## ANAPC11 (Anaphase-promoting complex subunit 11) in Homo sapiens

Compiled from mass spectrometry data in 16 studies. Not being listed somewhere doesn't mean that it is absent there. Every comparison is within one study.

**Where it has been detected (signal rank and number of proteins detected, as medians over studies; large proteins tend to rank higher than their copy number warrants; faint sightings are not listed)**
• HCT116 cells [rank 5300 of 8500 (2 studies, 5200 to 5500)]
• HepG2 cells [rank 5000 of 7300 (1 study)]
• MDA-MB-468 cells [rank 7000 of 11000 (1 study)]

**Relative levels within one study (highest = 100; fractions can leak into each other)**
• MCF7 cells 100, HCC1187 cells 87, HCC70 cells 78, BT-549 cells 66, down to HCC1937 cells 44
• CAL-51 cells 100, SUM149PT cells 85, MCF7 cells 66, MDA-MB-157 cells 64, down to HCC38 cells 41

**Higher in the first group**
• human MCF7 breast cancer cells | long-term estrogen deprivation vs parental regular medium | 1.6× (n=3)
• human OPM2 multiple myeloma cells | 3 nM carfilzomib (16 h) vs DMSO | 1.9× (n=3)

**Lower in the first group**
• human HEK293T cells | chronic heat stress 39 °C for 1 day vs 37 °C, Hsp90β knockout | 2.2× (n=3)
• human HepG2 hepatoma cells | diclofenac vs DMSO vehicle | 2.1× (n=3)
• human LNCaP cells | compound T (48 h) vs DMSO | 2.5× (n=3)
• human MCF7 breast cancer cells | tamoxifen-resistant (TAMR) vs parental, both serum-starved and unstimulated | 1.8× (n=3)
• human MDA-MB-231 breast cancer cells | palbociclib (7 days) vs DMSO, in serum-containing medium | 1.4× (n=2)
• human MDA-MB-231 breast cancer cells | WEHI-092 (6 h) vs DMSO | 1.7× (n=5)
• human MM.1S multiple myeloma cells | E14 (1 µM, 18 h) vs DMSO | 2.2× (n=4)

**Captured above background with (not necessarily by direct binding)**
• Strep-Tactin pull-downs from human HEK293T cell lysate | H1.2 pull-down vs empty beads | 94× (n=3)
• Strep-Tactin pull-downs from human HEK293T cell lysate | ubiquitin pull-down vs empty beads | 17× (n=3)
• anti-FLAG pull-downs from human HEK293T cells | FLAG-USP19 pull-down vs FLAG-MXRA8 pull-down | 3.9× (n=4)